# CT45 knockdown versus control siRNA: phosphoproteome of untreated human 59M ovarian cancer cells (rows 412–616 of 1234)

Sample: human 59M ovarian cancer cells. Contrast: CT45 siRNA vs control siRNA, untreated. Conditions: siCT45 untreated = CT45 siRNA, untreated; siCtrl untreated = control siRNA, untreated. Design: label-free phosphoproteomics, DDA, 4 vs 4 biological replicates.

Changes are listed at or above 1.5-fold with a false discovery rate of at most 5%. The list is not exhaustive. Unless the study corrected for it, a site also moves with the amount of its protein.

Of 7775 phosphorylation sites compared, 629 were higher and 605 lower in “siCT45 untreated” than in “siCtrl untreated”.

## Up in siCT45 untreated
- SRRM1 T614 Serine/arginine repetitive matrix protein 1 [Q8IYB3]: 2.3-fold, 4/4 agree, q=0.03
- SRSF10 S156 Serine/arginine-rich splicing factor 10 [O75494]: 2.3-fold, 4/4 agree, q=0.04
- SRRM2 S1318 Serine/arginine repetitive matrix protein 2 [Q9UQ35]: 2.3-fold, 4/4 agree, q=0.02
- ZRANB2 S193 Zinc finger Ran-binding domain-containing protein 2 [O95218]: 2.3-fold, 2/2 agree, q=0.04
- SRRM2 T1990 Serine/arginine repetitive matrix protein 2 [Q9UQ35]: 2.3-fold, 2/2 agree, q=0.04
- JMJD1C S317 Probable JmjC domain-containing histone demethylation protein 2C [Q15652]: 2.3-fold, 4/4 agree, q=0.02
- DDX47 S14 Probable ATP-dependent RNA helicase DDX47 [Q9H0S4]: 2.3-fold, 4/4 agree, q=0.009
- REPS1 S540 RalBP1-associated Eps domain-containing protein 1 [Q96D71]: 2.3-fold, 4/4 agree, q=0.009
- MAP7D1 S116 MAP7 domain-containing protein 1 [Q3KQU3]: 2.3-fold, 4/4 agree, q=0.003
- SRRM2 S2102 Serine/arginine repetitive matrix protein 2 [Q9UQ35]: 2.3-fold, 4/4 agree, q=0.003
- MARCKS S163 Myristoylated alanine-rich C-kinase substrate [P29966]: 2.3-fold, 4/4 agree, q=0.03
- PALLD S1116 Palladin [Q8WX93]: 2.3-fold, 2/2 agree, q=0.02
- VPS13C S3235 Intermembrane lipid transfer protein VPS13C [Q709C8]: 2.3-fold, 4/4 agree, q=0.02
- SRRM2 T476 Serine/arginine repetitive matrix protein 2 [Q9UQ35]: 2.3-fold, 4/4 agree, q=0.01
- BAP1 S597 Ubiquitin carboxyl-terminal hydrolase BAP1 [Q92560]: 2.3-fold, 3/3 agree, q=0.04
- SART3 S8 Spliceosome associated factor 3, U4/U6 recycling protein [Q15020]: 2.3-fold, 4/4 agree, q=0.01
- SRRM2 S910 Serine/arginine repetitive matrix protein 2 [Q9UQ35]: 2.2-fold, 2/2 agree, q=0.05
- NAV3 S1186 Neuron navigator 3 [Q8IVL0]: 2.2-fold, 4/4 agree, q=0.02
- BAP1 S583 Ubiquitin carboxyl-terminal hydrolase BAP1 [Q92560]: 2.2-fold, 3/3 agree, q=0.02
- ACIN1 S240 Apoptotic chromatin condensation inducer in the nucleus [Q9UKV3]: 2.2-fold, 4/4 agree, q=0.04
- TGOLN2 S224 Trans-Golgi network integral membrane protein 2 [O43493]: 2.2-fold, 4/4 agree, q=0.01
- MDC1 T448 Mediator of DNA damage checkpoint protein 1 [Q14676]: 2.2-fold, 3/3 agree, q=0.01
- UFD1 S245 Ubiquitin recognition factor in ER-associated degradation protein 1 [Q92890]: 2.2-fold, 4/4 agree, q=0.005
- THRAP3 S51 Thyroid hormone receptor-associated protein 3 [Q9Y2W1]: 2.2-fold, 4/4 agree, q=0.02
- CDK13 S315 Cyclin-dependent kinase 13 [Q14004]: 2.2-fold, 4/4 agree, q=0.007
- CDK13 S317 Cyclin-dependent kinase 13 [Q14004]: 2.2-fold, 4/4 agree, q=0.007
- NUP153 S614 Nuclear pore complex protein Nup153 [P49790]: 2.2-fold, 4/4 agree, q=0.01
- MYO9B S1261 Unconventional myosin-IXb [Q13459]: 2.2-fold, 4/4 agree, q=0.007
- DAP S51 Death-associated protein 1 [P51397]: 2.2-fold, 3/3 agree, q=0.05
- LSM14A S183 Protein LSM14 homolog A [Q8ND56]: 2.2-fold, 4/4 agree, q=0.005
- AFAP1 S665 Actin filament-associated protein 1 [Q8N556]: 2.2-fold, 4/4 agree, q=0.005
- RAI14 S414 Ankycorbin [Q9P0K7]: 2.2-fold, 4/4 agree, q=0.02
- TRIM56 S475 E3 ubiquitin-protein ligase TRIM56 [Q9BRZ2]: 2.2-fold, 4/4 agree, q=0.01
- SRRM2 S2100 Serine/arginine repetitive matrix protein 2 [Q9UQ35]: 2.2-fold, 4/4 agree, q=0.009
- SRRM2 S2042 Serine/arginine repetitive matrix protein 2 [Q9UQ35]: 2.2-fold, 4/4 agree, q=0.009
- PCDH1 S984 Protocadherin-1 [Q08174]: 2.2-fold, 4/4 agree, q=0.05
- NEDD4L S448 E3 ubiquitin-protein ligase NEDD4-like [Q96PU5]: 2.2-fold, 3/3 agree, q=0.01
- NEDD4L S449 E3 ubiquitin-protein ligase NEDD4-like [Q96PU5]: 2.2-fold, 3/3 agree, q=0.01
- NPM1 S139 Nucleophosmin [P06748]: 2.2-fold, 4/4 agree, q=0.03
- CDC23 S593 Cell division cycle protein 23 homolog [Q9UJX2]: 2.2-fold, 4/4 agree, q=0.02
- CLGN S594 Calmegin [O14967]: 2.2-fold, 4/4 agree, q=0.009
- SNX19 S695 Sorting nexin-19 [Q92543]: 2.2-fold, 3/3 agree, q=0.005
- SRRM2 S472 and/or S474 Serine/arginine repetitive matrix protein 2 [Q9UQ35]: 2.2-fold, 4/4 agree, q=0.03
- MAP1B S1443 Microtubule-associated protein 1B [P46821]: 2.2-fold, 4/4 agree, q=0.003
- DOCK10 S1292 Dedicator of cytokinesis protein 10 [Q96BY6]: 2.2-fold, 4/4 agree, q=0.01
- UBE2J1 S266 Ubiquitin-conjugating enzyme E2 J1 [Q9Y385]: 2.2-fold, 4/4 agree, q=0.007
- SRSF5 S227 Serine/arginine-rich splicing factor 5 [Q13243]: 2.2-fold, 3/3 agree, q=0.007
- LPAR1 S346 and/or S347 Lysophosphatidic acid receptor 1 [Q92633]: 2.2-fold, 4/4 agree, q=0.005
- SPP1 S224 Osteopontin [P10451]: 2.2-fold, 4/4 agree, q=0.03
- UIMC1 S140 BRCA1-A complex subunit RAP80 [Q96RL1]: 2.1-fold, 3/3 agree, q=0.02
- ATN1 S739 Atrophin-1 [P54259]: 2.1-fold, 3/3 agree, q=0.04
- DOCK10 S1295 Dedicator of cytokinesis protein 10 [Q96BY6]: 2.1-fold, 4/4 agree, q=0.009
- PRRC2C T629 Protein PRRC2C [Q9Y520]: 2.1-fold, 4/4 agree, q=0.04
- CAP2 S309 Adenylyl cyclase-associated protein 2 [P40123]: 2.1-fold, 4/4 agree, q=0.005
- PRR11 S307 Proline-rich protein 11 [Q96HE9]: 2.1-fold, 4/4 agree, q=0.05
- ANKRD17 S2045 Ankyrin repeat domain-containing protein 17 [O75179]: 2.1-fold, 4/4 agree, q=0.03
- GLYR1 S130 and/or S132 Cytokine-like nuclear factor N-PAC [Q49A26]: 2.1-fold, 4/4 agree, q=0.01
- JMJD1C S319 Probable JmjC domain-containing histone demethylation protein 2C [Q15652]: 2.1-fold, 2/2 agree, q=0.04
- SHROOM2 S1039 Protein Shroom2 [Q13796]: 2.1-fold, 4/4 agree, q=0.005
- MDC1 T378 Mediator of DNA damage checkpoint protein 1 [Q14676]: 2.1-fold, 4/4 agree, q=0.005
- ZNF451 S596 E3 SUMO-protein ligase ZNF451 [Q9Y4E5]: 2.1-fold, 3/3 agree, q=0.04
- CTNNA1 T654 Catenin alpha-1 [P35221]: 2.1-fold, 4/4 agree, q=0.03
- MYO18A S102 Unconventional myosin-XVIIIa [Q92614]: 2.1-fold, 3/3 agree, q=0.02
- CDK12 S333 Cyclin-dependent kinase 12 [Q9NYV4]: 2.1-fold, 4/4 agree, q=0.009
- SRRM2 T2104 Serine/arginine repetitive matrix protein 2 [Q9UQ35]: 2.1-fold, 4/4 agree, q=0.008
- DOCK7 S182 Dedicator of cytokinesis protein 7 [Q96N67]: 2.1-fold, 4/4 agree, q=0.05
- OSBPL11 S174 Oxysterol-binding protein-related protein 11 [Q9BXB4]: 2.1-fold, 4/4 agree, q=0.03
- MAP1B S1376 Microtubule-associated protein 1B [P46821]: 2.1-fold, 4/4 agree, q=0.007
- APBB2 S227 Amyloid beta precursor protein binding family B member 2 [Q92870]: 2.1-fold, 3/3 agree, q=0.05
- TOR1AIP1 S154 Torsin-1A-interacting protein 1 [Q5JTV8]: 2.1-fold, 4/4 agree, q=0.01
- CSNK1A1 T321 Casein kinase I isoform alpha [P48729]: 2.1-fold, 4/4 agree, q=0.006
- SAFB2 S513 Scaffold attachment factor B2 [Q14151]: 2.1-fold, 4/4 agree, q=0.05
- THRAP3 S53 Thyroid hormone receptor-associated protein 3 [Q9Y2W1]: 2.1-fold, 4/4 agree, q=0.02
- THRAP3 S55 Thyroid hormone receptor-associated protein 3 [Q9Y2W1]: 2.1-fold, 4/4 agree, q=0.02
- SEPTIN9 S89 Septin-9 [Q9UHD8]: 2.1-fold, 4/4 agree, q=0.01
- UBE2E1 S2 Ubiquitin-conjugating enzyme E2 E1 [P51965]: 2.1-fold, 3/3 agree, q=0.04
- ABLIM3 S379 Actin-binding LIM protein 3 [O94929]: 2.1-fold, 4/4 agree, q=0.008
- MAP1B S1973 Microtubule-associated protein 1B [P46821]: 2.1-fold, 4/4 agree, q=0.02
- ANAPC1 S372 Anaphase-promoting complex subunit 1 [Q9H1A4]: 2.1-fold, 4/4 agree, q=0.03
- PDLIM5 S309 PDZ and LIM domain protein 5 [Q96HC4]: 2.1-fold, 4/4 agree, q=0.02
- PDCD4 S67 and/or S71 Programmed cell death protein 4 [Q53EL6]: 2.1-fold, 3/3 agree, q=0.01
- ARHGEF2 S645 Rho guanine nucleotide exchange factor 2 [Q92974]: 2.1-fold, 4/4 agree, q=0.02
- ZC3H13 S831 and/or S833 and/or S837 Zinc finger CCCH domain-containing protein 13 [Q5T200]: 2.1-fold, 4/4 agree, q=0.008
- PDXDC1 S757 Pyridoxal-dependent decarboxylase domain-containing protein 1 [Q6P996]: 2-fold, 4/4 agree, q=0.01
- MDC1 S453 and/or T455 Mediator of DNA damage checkpoint protein 1 [Q14676]: 2-fold, 4/4 agree, q=0.009
- TIAM1 S29 and/or S33 Rho guanine nucleotide exchange factor TIAM1 [Q13009]: 2-fold, 3/3 agree, q=0.02
- SQSTM1 S276 Sequestosome-1 [Q13501]: 2-fold, 4/4 agree, q=0.05
- MYO18A S101 Unconventional myosin-XVIIIa [Q92614]: 2-fold, 3/3 agree, q=0.05
- SRRM2 S912 Serine/arginine repetitive matrix protein 2 [Q9UQ35]: 2-fold, 3/3 agree, q=0.01
- SMTN S251 Smoothelin [P53814]: 2-fold, 4/4 agree, q=0.009
- FAM83D S458 Protein FAM83D [Q9H4H8]: 2-fold, 4/4 agree, q=0.008
- MAP1A T2105 Microtubule-associated protein 1A [P78559]: 2-fold, 2/2 agree, q=0.04
- DIAPH3 S1091 and/or S1093 Protein diaphanous homolog 3 [Q9NSV4]: 2-fold, 4/4 agree, q=0.04
- GOLGA4 S89 and/or S92 Golgin subfamily A member 4 [Q13439]: 2-fold, 4/4 agree, q=0.01
- WDCP S690 WD repeat and coiled-coil-containing protein [Q9H6R7]: 2-fold, 3/3 agree, q=0.04
- SMARCC2 T308 SWI/SNF complex subunit SMARCC2 [Q8TAQ2]: 2-fold, 3/3 agree, q=0.05
- ICE1 S1903 Little elongation complex subunit 1 [Q9Y2F5]: 2-fold, 3/3 agree, q=0.04
- EML4 S144 Echinoderm microtubule-associated protein-like 4 [Q9HC35]: 2-fold, 4/4 agree, q=0.02
- SHROOM2 S1036 Protein Shroom2 [Q13796]: 2-fold, 4/4 agree, q=0.004
- TRA2B/TRA2A/SRRM1 S282 and/or S284 Transformer-2 protein homolog beta [P62995]: 2-fold, 4/4 agree, q=0.008
- ZC3H13 S877 Zinc finger CCCH domain-containing protein 13 [Q5T200]: 2-fold, 4/4 agree, q=0.03
- AHCTF1 T1210 Protein ELYS [Q8WYP5]: 2-fold, 4/4 agree, q=0.03

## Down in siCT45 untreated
- MYO18A S1067 Unconventional myosin-XVIIIa [Q92614]: 2.1-fold, 3/3 agree, q=0.02
- KRT18 S7 Keratin, type I cytoskeletal 18 [P05783]: 2.1-fold, 4/4 agree, q=0.005
- ESF1 S153 ESF1 homolog [Q9H501]: 2.1-fold, 2/2 agree, q=0.02
- NIBAN1 S579 Protein Niban 1 [Q9BZQ8]: 2.1-fold, 4/4 agree, q=0.04
- RBBP6 S1328 E3 ubiquitin-protein ligase RBBP6 [Q7Z6E9]: 2.1-fold, 4/4 agree, q=0.01
- USP47 S933 Ubiquitin carboxyl-terminal hydrolase 47 [Q96K76]: 2.1-fold, 3/3 agree, q=0.04
- TBC1D10B T148 TBC1 domain family member 10B [Q4KMP7]: 2.1-fold, 4/4 agree, q=0.005
- SYMPK S1259 Symplekin [Q92797]: 2.1-fold, 4/4 agree, q=0.008
- KSR1 S406 Kinase suppressor of Ras 1 [Q8IVT5]: 2.1-fold, 4/4 agree, q=0.03
- NAB2 S6 NGFI-A-binding protein 2 [Q15742]: 2.1-fold, 4/4 agree, q=0.008
- TP53BP1 S265 TP53-binding protein 1 [Q12888]: 2-fold, 4/4 agree, q=0.01
- CIC S776 and/or S780 Protein capicua homolog [Q96RK0]: 2-fold, 3/3 agree, q=0.02
- KLC4 S565 Kinesin light chain 4 [Q9NSK0]: 2-fold, 2/2 agree, q=0.04
- HNRNPA1 S365 Heterogeneous nuclear ribonucleoprotein A1 [P09651]: 2-fold, 4/4 agree, q=0.01
- MAPK1IP1L S2 MAPK-interacting and spindle-stabilizing protein-like [Q8NDC0]: 2-fold, 2/2 agree, q=0.03
- ARHGAP23 S423 Rho GTPase-activating protein 23 [Q9P227]: 2-fold, 4/4 agree, q=0.01
- PHLDB2 S489 Pleckstrin homology-like domain family B member 2 [Q86SQ0]: 2-fold, 4/4 agree, q=0.005
- EFNB2 S260 Ephrin-B2 [P52799]: 2-fold, 4/4 agree, q=0.02
- NOP2 T195 28S rRNA (cytosine(4447)-C(5))-methyltransferase [P46087]: 2-fold, 4/4 agree, q=0.02
- HECW2 S1042 E3 ubiquitin-protein ligase HECW2 [Q9P2P5]: 2-fold, 4/4 agree, q=0.008
- ZNF512B S409 Zinc finger protein 512B [Q96KM6]: 2-fold, 2/2 agree, q=0.03
- KMT2A T337 Histone-lysine N-methyltransferase 2A [Q03164]: 2-fold, 3/3 agree, q=0.03
- CSNK1E S363 Casein kinase I isoform epsilon [P49674]: 2-fold, 4/4 agree, q=0.05
- PAK2 S152 Serine/threonine-protein kinase PAK 2 [Q13177]: 2-fold, 3/3 agree, q=0.02
- HSPA8 S254 Heat shock cognate 71 kDa protein [P11142]: 2-fold, 4/4 agree, q=0.005
- OBI1 S210 ORC ubiquitin ligase 1 [Q5W0B1]: 2-fold, 3/3 agree, q=0.01
- NUP98 S656 Nuclear pore complex protein Nup98-Nup96 [P52948]: 2-fold, 4/4 agree, q=0.03
- TNKS1BP1 S1545 182 kDa tankyrase-1-binding protein [Q9C0C2]: 2-fold, 4/4 agree, q=0.01
- TRIP11 S1891 Thyroid receptor-interacting protein 11 [Q15643]: 2-fold, 3/3 agree, q=0.02
- TJAP1 S300 Tight junction-associated protein 1 [Q5JTD0]: 2-fold, 4/4 agree, q=0.01
- WWC1 S947 Protein KIBRA [Q8IX03]: 2-fold, 3/3 agree, q=0.03
- MACF1 S25 Microtubule-actin cross-linking factor 1, isoforms 6/7 [O94854-2]: 2-fold, 4/4 agree, q=0.03
- TNKS1BP1 S1533 182 kDa tankyrase-1-binding protein [Q9C0C2]: 2-fold, 3/3 agree, q=0.01
- ISCU S29 Iron-sulfur cluster assembly enzyme ISCU [Q9H1K1]: 2-fold, 4/4 agree, q=0.02
- SSBP4 S342 Single-stranded DNA-binding protein 4 [Q9BWG4]: 2-fold, 4/4 agree, q=0.005
- RBM8A S42 RNA-binding protein 8A [Q9Y5S9]: 2-fold, 4/4 agree, q=0.007
- PRRC2B S613 Protein PRRC2B [Q5JSZ5]: 2-fold, 4/4 agree, q=0.02
- FAM234B S30 and/or S33 Protein FAM234B [A2RU67]: 2-fold, 4/4 agree, q=0.03
- BAIAP2L1 S354 BAR/IMD domain-containing adapter protein 2-like 1 [Q9UHR4]: 2-fold, 4/4 agree, q=0.02
- FNBP1L S295 Formin-binding protein 1-like [Q5T0N5]: 2-fold, 4/4 agree, q=0.006
- OSBPL11 S189 Oxysterol-binding protein-related protein 11 [Q9BXB4]: 2-fold, 4/4 agree, q=0.02
- ENSA/ARPP19 S67 Alpha-endosulfine [O43768]: 2-fold, 4/4 agree, q=0.03
- MOB1B T35 MOB kinase activator 1B [Q7L9L4]: 2-fold, 2/2 agree, q=0.02
- SH2B3 S150 SH2B adapter protein 3 [Q9UQQ2]: 2-fold, 3/3 agree, q=0.03
- REXO1 S358 RNA exonuclease 1 homolog [Q8N1G1]: 2-fold, 4/4 agree, q=0.01
- IRF2BP1 S384 Interferon regulatory factor 2-binding protein 1 [Q8IU81]: 2-fold, 4/4 agree, q=0.02
- FBXO42 S488 F-box only protein 42 [Q6P3S6]: 2-fold, 4/4 agree, q=0.04
- DOCK5 S1802 Dedicator of cytokinesis protein 5 [Q9H7D0]: 2-fold, 4/4 agree, q=0.01
- NCOA7 S179 Nuclear receptor coactivator 7 [Q8NI08]: 2-fold, 4/4 agree, q=0.005
- WDR26 S121 WD repeat-containing protein 26 [Q9H7D7]: 2-fold, 4/4 agree, q=0.008
- ARHGEF12 S1389 Rho guanine nucleotide exchange factor 12 [Q9NZN5]: 2-fold, 4/4 agree, q=0.02
- KRT18 S34 Keratin, type I cytoskeletal 18 [P05783]: 2-fold, 4/4 agree, q=0.007
- CLEC16A S863 Protein CLEC16A [Q2KHT3]: 2-fold, 4/4 agree, q=0.04
- PLEKHA5 S855 Pleckstrin homology domain-containing family A member 5 [Q9HAU0]: 2-fold, 4/4 agree, q=0.02
- PLEKHG3 S576 and/or S577 Pleckstrin homology domain-containing family G member 3 [A1L390]: 2-fold, 4/4 agree, q=0.01
- PARD3 S973 Partitioning defective 3 homolog [Q8TEW0]: 2-fold, 2/2 agree, q=0.04
- MEPCE S216 7SK snRNA methylphosphate capping enzyme [Q7L2J0]: 2-fold, 3/3 agree, q=0.02
- TCF7L2 S179 Transcription factor 7-like 2 [Q9NQB0]: 2-fold, 4/4 agree, q=0.01
- PPP1R13L S332 RelA-associated inhibitor [Q8WUF5]: 2-fold, 4/4 agree, q=0.02
- RBM26 S518 RNA-binding protein 26 [Q5T8P6]: 2-fold, 4/4 agree, q=0.007
- RGL3 S569 Ral guanine nucleotide dissociation stimulator-like 3 [Q3MIN7]: 2-fold, 4/4 agree, q=0.005
- TUSC1 S150 Tumor suppressor candidate gene 1 protein [Q2TAM9]: 2-fold, 4/4 agree, q=0.02
- HDAC1 S421 Histone deacetylase 1 [Q13547]: 1.9-fold, 4/4 agree, q=0.02
- UTP20 S2601 Small subunit processome component 20 homolog [O75691]: 1.9-fold, 4/4 agree, q=0.02
- POLD3 S307 DNA polymerase delta subunit 3 [Q15054]: 1.9-fold, 4/4 agree, q=0.02
- PEX19 S147 Peroxisomal biogenesis factor 19 [P40855]: 1.9-fold, 4/4 agree, q=0.01
- PHLDB2 S493 Pleckstrin homology-like domain family B member 2 [Q86SQ0]: 1.9-fold, 4/4 agree, q=0.01
- FTH1 S179 Ferritin heavy chain [P02794]: 1.9-fold, 4/4 agree, q=0.003
- CHAMP1 S542 Chromosome alignment-maintaining phosphoprotein 1 [Q96JM3]: 1.9-fold, 4/4 agree, q=0.02
- OGFR S378 Opioid growth factor receptor [Q9NZT2]: 1.9-fold, 4/4 agree, q=0.007
- FYTTD1 S16 UAP56-interacting factor [Q96QD9]: 1.9-fold, 4/4 agree, q=0.02
- NIBAN1 S592 Protein Niban 1 [Q9BZQ8]: 1.9-fold, 4/4 agree, q=0.04
- ZBTB7A S337 Zinc finger and BTB domain-containing protein 7A [O95365]: 1.9-fold, 4/4 agree, q=0.02
- PPFIBP1 S794 Liprin-beta-1 [Q86W92]: 1.9-fold, 4/4 agree, q=0.01
- ITPR3 S934 Inositol 1,4,5-trisphosphate-gated calcium channel ITPR3 [Q14573]: 1.9-fold, 4/4 agree, q=0.01
- CARMIL2 S1423 Capping protein, Arp2/3 and myosin-I linker protein 2 [Q6F5E8]: 1.9-fold, 2/2 agree, q=0.04
- HECTD4 T2080 Probable E3 ubiquitin-protein ligase HECTD4 [Q9Y4D8]: 1.9-fold, 4/4 agree, q=0.04
- BRD3 S263 Bromodomain-containing protein 3 [Q15059]: 1.9-fold, 3/3 agree, q=0.02
- PYGO2 T302 Pygopus homolog 2 [Q9BRQ0]: 1.9-fold, 4/4 agree, q=0.007
- HNRNPU S271 Heterogeneous nuclear ribonucleoprotein U [Q00839]: 1.9-fold, 4/4 agree, q=0.02
- ARHGEF17 S546 Rho guanine nucleotide exchange factor 17 [Q96PE2]: 1.9-fold, 4/4 agree, q=0.01
- HTATSF1 S702 17S U2 SnRNP complex component HTATSF1 [O43719]: 1.9-fold, 4/4 agree, q=0.02
- AFTPH S518 Aftiphilin [Q6ULP2]: 1.9-fold, 4/4 agree, q=0.03
- TOR1AIP1 S79 Torsin-1A-interacting protein 1 [Q5JTV8]: 1.9-fold, 2/2 agree, q=0.04
- RBMX/RBMXL1 S215 RNA-binding motif protein, X chromosome [P38159]: 1.9-fold, 4/4 agree, q=0.009
- TPM4 S170 Tropomyosin alpha-4 chain [P67936]: 1.9-fold, 3/3 agree, q=0.02
- RBBP6 S861 E3 ubiquitin-protein ligase RBBP6 [Q7Z6E9]: 1.9-fold, 4/4 agree, q=0.02
- GPRIN1 S615 G protein-regulated inducer of neurite outgrowth 1 [Q7Z2K8]: 1.9-fold, 4/4 agree, q=0.01
- NCKAP5L S477 Nck-associated protein 5-like [Q9HCH0]: 1.9-fold, 4/4 agree, q=0.01
- NHSL3 S545 NHS-like protein 3 [Q9P206]: 1.9-fold, 4/4 agree, q=0.007
- RFTN1 S199 Raftlin [Q14699]: 1.9-fold, 4/4 agree, q=0.03
- SND1 S150 Staphylococcal nuclease domain-containing protein 1 [Q7KZF4]: 1.9-fold, 4/4 agree, q=0.03
- TNKS1BP1 S1024 182 kDa tankyrase-1-binding protein [Q9C0C2]: 1.9-fold, 4/4 agree, q=0.03
- ARB2A S219 Cotranscriptional regulator ARB2A [Q8WUF8]: 1.9-fold, 2/2 agree, q=0.05
- RALGAPA1 S740 Ral GTPase-activating protein subunit alpha-1 [Q6GYQ0]: 1.9-fold, 4/4 agree, q=0.02
- IRF2BP1 S66 Interferon regulatory factor 2-binding protein 1 [Q8IU81]: 1.9-fold, 4/4 agree, q=0.009
- MEPCE T213 7SK snRNA methylphosphate capping enzyme [Q7L2J0]: 1.9-fold, 4/4 agree, q=0.005
- RELCH S453 RAB11-binding protein RELCH [Q9P260]: 1.9-fold, 4/4 agree, q=0.02
- NCOA7 S209 Nuclear receptor coactivator 7 [Q8NI08]: 1.9-fold, 4/4 agree, q=0.04
- SH3RF1 S735 and/or S739 E3 ubiquitin-protein ligase SH3RF1 [Q7Z6J0]: 1.9-fold, 4/4 agree, q=0.03
- PPP1R13B S710 Apoptosis-stimulating of p53 protein 1 [Q96KQ4]: 1.9-fold, 4/4 agree, q=0.02
- DIDO1 S8 Death-inducer obliterator 1 [Q9BTC0]: 1.9-fold, 4/4 agree, q=0.006
- SPTBN1 S2102 Spectrin beta chain, non-erythrocytic 1 [Q01082]: 1.9-fold, 4/4 agree, q=0.02